**CCW12, Covalently-linked cell wall protein 12, Saccharomyces cerevisiae**

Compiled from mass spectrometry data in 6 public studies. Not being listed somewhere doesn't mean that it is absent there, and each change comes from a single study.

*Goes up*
42 °C for 30 min then recovery at 25 °C vs 25 °C, in soluble fraction of Saccharomyces cerevisiae cultures: 2-fold (n=3)
Hsf1 depletion with Msn2/Msn4 deletion vs wild type, at 37 °C for 60 min, in Saccharomyces cerevisiae cells: 9.6-fold (n=3)
Hsf1 depletion with Msn2/Msn4 deletion vs wild type, at 42 °C for 60 min, in Saccharomyces cerevisiae cells: 16-fold (n=3)
42 °C for 30 min vs 25 °C, Hsf1-depleted Msn2/4-deleted cells, in Saccharomyces cerevisiae anchor-away strain cells: 6.7-fold (n=3)
Hsf1 depletion with Msn2/Msn4 deletion vs control strain, at 42 °C for 30 min, in Saccharomyces cerevisiae anchor-away strain cells: 5.4-fold (n=3)

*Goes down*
tunicamycin (4 h) vs untreated, in wild-type Saccharomyces cerevisiae cells grown in SCD medium: 2.5-fold (n=4)
tunicamycin (2 h) vs untreated, in wild-type Saccharomyces cerevisiae cells grown in SCD medium: 1.9-fold (n=4)
tunicamycin (4 h) vs untreated, in rpn4 deletion cells, in wild-type Saccharomyces cerevisiae cells grown in SCD medium: 2.1-fold (n=4)
37 °C for 30 min vs 25 °C, in Saccharomyces cerevisiae cultures (total lysate): 5.8-fold (n=3)
42 °C for 30 min vs 25 °C, in Saccharomyces cerevisiae cultures (total lysate): 4-fold (n=3)
42 °C for 30 min vs 25 °C, in soluble fraction of Saccharomyces cerevisiae cultures: 7-fold (n=6)
ups1Δ vs wild type, in Saccharomyces cerevisiae cells grown in synthetic complete glucose medium: 2.8-fold (n=4)
Zeocin vs untreated, in wild-type cells, in whole-cell extract of alpha-factor G1-arrested Saccharomyces cerevisiae cells: 1.4-fold (n=3)
2 h glycerol at 37°C vs glucose, wild type, in Saccharomyces cerevisiae BY4741 cells: 11-fold (n=4)